Cks2 – Cyclin-dependent kinases regulatory subunit 2, Mus musculus [P56390]

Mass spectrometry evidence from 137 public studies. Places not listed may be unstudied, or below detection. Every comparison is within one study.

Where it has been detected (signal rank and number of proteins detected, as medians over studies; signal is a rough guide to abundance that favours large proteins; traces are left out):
* oocytes and preimplantation embryos  #240 of 2600 (1 study)
* neural progenitor cells  #800 of 6300 (1 study)
* small cell lung cancer cells  #910 of 5700 (1 study)
* embryonic cerebral cortex  #1300 of 5300 (1 study)
* spinal cord stem cell cultures  #1600 of 7700 (1 study)
* pluripotent stem cells  #1600 of 7000 (1 study)
* activated splenocytes  #1400 of 5000 (1 study)
* immortalized bone marrow-derived macrophages  #1500 of 5700 (2 studies, 730 to 2300)
* CD4+ T cells  #1600 of 6100 (3 studies, 980 to 2500)
* round spermatids  #1800 of 7000 (1 study)
* femur  #1900 of 6200 (1 study)
* full-grown oocytes  #1400 of 3200 (2 studies, 1300 to 1500)
* pancreatic cancer cells  #2100 of 7100 (1 study)
* oocytes  #1500 of 2800 (6 studies, 420 to 2300)
* embryonic fibroblasts  #2100 of 6000 (14 studies, middle half 1800 to 3000)
* T cells  #2400 of 7400 (1 study)
* pelvis  #2200 of 6100 (1 study)
* lung adenocarcinoma cells  #2100 of 5500 (1 study)
* Hepa 1-6 cells  #2500 of 7800 (1 study)
* Hoxb8 progenitor cells  #2000 of 4800 (1 study)
* spermatogonia  #2400 of 7300 (1 study)
* MII oocytes  #2100 of 5200 (2 studies, 1600 to 2500)
* mIMCD-3 cells  #2100 of 5100 (2 studies, 1600 to 2500)
* retinal progenitor cells  #2000 of 4700 (1 study)
* morula  #2000 of 4300 (2 studies, 1900 to 2000)
* CD8+ T cells  #2500 of 6600 (7 studies, 910 to 4100)
* mammary tumor cells  #1600 of 2700 (1 study)
* forearm bone  #2500 of 6400 (1 study)
* Ba/F3 cells  #2300 of 5300 (2 studies, 1600 to 3100)
* ovary  #2900 of 7900 (1 study)
* late 2-cell embryo  #2400 of 5200 (2 studies, 2100 to 2700)
* embryonic stem cells  #2300 of 4900 (21 studies, middle half 1400 to 2400)
* late 1-cell embryo  #2400 of 5200 (2 studies, 2000 to 2700)
* neural stem cells  #2000 of 3600 (2 studies, 1200 to 2800)
* NIH-3T3 cells  #2800 of 6800 (3 studies, 2300 to 2900)
* 1-cell embryo  #1700 of 2500 (1 study)
* primary myoblasts  #2700 of 6000 (1 study)
* Neuro-2a cells  #3000 of 7200 (2 studies, 2800 to 3200)
* leukemia stem cells  #2800 of 6100 (2 studies, 490 to 5000)
* posterior presomitic mesoderm  #3100 of 7400 (1 study)
* preCFU-E bone marrow progenitors  #2400 of 4400 (1 study)
* somites  #3200 of 7500 (1 study)
* fibroblasts  #2600 of 4800 (1 study)
* blastocyst  #2700 of 5100 (2 studies, 2600 to 2900)
* anterior presomitic mesoderm  #3300 of 7500 (1 study)
* testis  #3500 of 8400 (3 studies, 2700 to 5300)
* muscle stem cells  #3200 of 6900 (1 study)
* bone marrow  #3500 of 7600 (2 studies, 3000 to 4100)
* blood progenitor cells  #3700 of 8300 (1 study)
* CGR8 cells  #3200 of 6000 (1 study)
* bone marrow inflammatory monocytes  #3600 of 6700 (1 study)
* Th2 cells  #3700 of 7200 (2 studies, 3700 to 3800)
* neuroblastoma tumor  #4000 of 8200 (2 studies, 2600 to 5300)
* spinal cord neural stem cells  #3200 of 5400 (1 study)
* colon epithelial cells  #3000 of 4700 (1 study)
* head  #3400 of 5800 (1 study)
* lung tumor  #3000 of 4400 (1 study)
* calvaria  #3100 of 4600 (1 study)
* pancreatic epithelial cells  #3300 of 5400 (1 study)
* mini-oocytes  #3500 of 6000 (1 study)
* kidney  #3900 of 7500 (2 studies, 2200 to 5700)
* thymus  #4100 of 7800 (3 studies, 1600 to 4400)
* J774A.1 cells  #3700 of 5900 (1 study)
* BMA3.1A7 cells  #3600 of 5500 (1 study)
* embryo head  #4200 of 7400 (1 study)
* BV-2 cells  #3900 of 6200 (3 studies, 1900 to 4300)
* MutuDC cells  #4100 of 6400 (1 study)
* AML cells  #3800 of 5600 (1 study)
* spermatocytes  #4300 of 7000 (1 study)
* bEnd.3 cells  #3800 of 5600 (1 study)
* IMG microglial cells  #4600 of 7700 (2 studies, 3900 to 5300)
* hepatoma cells  #5000 of 8600 (1 study)
* lymph node T cells  #4600 of 7000 (1 study)
* cytotoxic T cells  #4400 of 6400 (2 studies, 4100 to 4700)

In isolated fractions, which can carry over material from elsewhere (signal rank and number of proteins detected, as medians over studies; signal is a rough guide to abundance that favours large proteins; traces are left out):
* bone marrow, cytoplasm  #2000 of 8000 (1 study)

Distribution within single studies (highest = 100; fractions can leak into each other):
* thymus 100, spleen 14

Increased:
* primary B cells from mouse lymph nodes; activated vs naive: quantified only in Activated control (n=3)
* B cells purified from lymph nodes of adult C57BL/6 mice; anti-CD40 + IL-4 (40 h) vs naive: quantified only in CD40 + IL-4 (n=3)
* B cells purified from lymph nodes of adult C57BL/6 mice; anti-IgM (40 h) vs naive: quantified only in IgM (n=3)
* B cells purified from lymph nodes of adult C57BL/6 mice; anti-IgM + anti-CD40 (40 h) vs naive: quantified only in IgM + CD40 (n=3)
* B cells purified from lymph nodes of adult C57BL/6 mice; anti-IgM + anti-CD40 + IL-4 (40 h) vs naive: quantified only in IgM + CD40 + IL-4 (n=3)
* B cells purified from lymph nodes of adult C57BL/6 mice; anti-IgM + IL-4 (40 h) vs naive: quantified only in IgM + IL-4 (n=3)
* CD8+ T cells from wild-type mice; CD3/CD28 stimulation for 48 h vs not stimulated, Foxk1 knockout: 14x (n=4)
* mouse embryonic stem cell-derived gastruloids; 48 h vs 0 h: 1.7x (n=3)
* immortalized mouse macrophages (wild type); LPS (6 h) vs untreated: 4.1x (n=3)
* immortalized mouse macrophages with CRISPR MARCKS knockout; LPS (6 h) vs untreated, in MARCKS knockout cells: 6.2x (n=3)
* immortalized mouse macrophages with CRISPR MARCKS knockout; LPS (24 h) vs untreated, in MARCKS knockout cells: 2.9x (n=3)
* SILAC heavy-labelled mouse MIN6 insulinoma cells; lean-mouse adipocyte EVs (SEC) vs vehicle: 2.1x (n=4)
* SILAC heavy-labelled mouse MIN6 insulinoma cells; lean-mouse adipocyte EVs (ultracentrifugation) vs vehicle: 1.8x (n=4)
* SILAC heavy-labelled mouse MIN6 insulinoma cells; obese-mouse adipocyte EVs (ultracentrifugation) vs vehicle: 2.6x (n=4)
* oocytes isolated from mouse ovaries; postnatal day 15 vs day 10: 3.7x (n=6)
* sorted blood reticulocytes of mice; Ube2h conditional knockout (Vav1-Cre) vs wild type: 1.9x (n=3)
* sorted blood reticulocytes of mice; Maea conditional knockout (Vav1-Cre) vs wild type: 6.8x (n=2)
* sorted male germ cells from mouse testis; zygotene vs leptotene spermatocytes: 4.1x (n=3)
* sorted male germ cells from mouse testis; early pachytene vs zygotene spermatocytes: 3x (n=3)

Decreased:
* splenic follicular B cells from mice, sorted and activated in culture with anti-IgM and IL-4 for 24 h; Myc knockout vs control: 2.2x (n=3)
* splenic CD23+ B cells from mice, purified and stimulated in vitro; TLR9 ligand added vs none, in wild-type B cells stimulated with anti-IgM and anti-CD40: 3.1x (n=4)
* splenic CD23+ B cells from mice, purified and stimulated in vitro; TLR9 ligand added vs none, in Rock1 knockout B cells stimulated with anti-IgM and anti-CD40: 1.8x (n=4)
* mouse Ba/F3 cells expressing FLT3-ITD with the insertion in the juxtamembrane domain; quizartinib (24 h) vs untreated: 1.5x (n=4)
* subcellular fractions of mouse Ba/F3 cells expressing FLT3-ITD in the juxtamembrane domain; midostaurin (100 nM, 24 h) vs untreated: 3.8x (n=3)
* blastocysts from C57BL/6J female x PWK/PhJ male mice, cultured in vitro from 8-cell embryos vs full-grown oocytes of C57BL/6J female mice; blastocyst vs full-grown oocyte: 3.9x (n=2)
* tibial bone marrow of adult male C57BL/6JCrl mice; adenine-induced chronic kidney disease vs control diet, both vehicle-treated: 1.8x (n=5)
* in vitro activated cytotoxic T lymphocytes from mouse, maintained in IL-2; Usp30 knockout vs wild type, both restimulated with anti-CD3 for 4.5 h: 1.8x (n=4)
* mouse embryonic fibroblasts and early iPSC colonies during reprogramming with Yamanaka factors; CYLD-deficient vs wild-type, day 3 of reprogramming: 2x (n=3)
* mouse E14Tg2a embryonic stem cells; 2iL to serum/LIF for 7 days vs 2iL: 1.6x (n=3)
* mouse EPP2 pancreatic cancer cells with doxycycline-induced Cas9; Ctu1 knockout vs control, both with 50 nM rapamycin: 3.4x (n=5)
* mouse EPP2 pancreatic cancer cells with doxycycline-induced Cas9; Elp3 knockout vs control, both with 50 nM rapamycin: 5.1x (n=5)
* mouse EPP2 pancreatic cancer cells with doxycycline-induced Cas9; 50 nM rapamycin (40 h) vs DMSO in Ctu1 knockout cells: 2.9x (n=5)
* mouse EPP2 pancreatic cancer cells with doxycycline-induced Cas9; 50 nM rapamycin (40 h) vs DMSO in Elp3 knockout cells: 2.7x (n=5)
* mouse HL-1 cardiomyocyte cells; hypoxia (10% O2) 48 h vs normoxia: 1.6x (n=3)
* J774.2 mouse macrophage cells; Mycobacterium tuberculosis infection (MOI 5, 24 h) vs uninfected: 2.5x (n=3)
* kidney of C57BL/6J mice; 4 weeks vs 1 week of age: 2.2x (n=10)
* oocyte-like cells (mini-oocytes) induced in culture from mouse embryonic stem cells vs fully grown oocytes collected from ovaries of mice; 4F mini-oocytes (day 21) vs in vivo fully grown oocytes: 7.5x (n=3)
* oocyte-like cells (mini-oocytes) induced in culture from mouse embryonic stem cells vs fully grown oocytes collected from ovaries of mice; 8F mini-oocytes (day 21) vs in vivo fully grown oocytes: 7.7x (n=3)
* primary myoblasts isolated from mouse gastrocnemius muscle and expanded in culture; ERK inhibitor (24 h) vs DMSO: quantified only in DMSO control (n=3)
* RAW264.7-Dox-Cas9 mouse macrophage cells with Cas9 induced by doxycycline; LPS vs untreated, in ROSA control knockout cells: 3.1x (n=3)
* sorted male germ cells from mouse testis; round spermatids vs late diplotene spermatocytes: 1.7x (n=3)
* spleen of C57BL/6J mice; 4 weeks vs 1 week of age: 3x (n=10)
* spleen of C57BL/6J mice; 8 weeks vs 4 weeks of age: 2.6x (n=10)

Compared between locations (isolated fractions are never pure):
* Mus musculus; thymus vs spleen: 6.4x higher (n=3)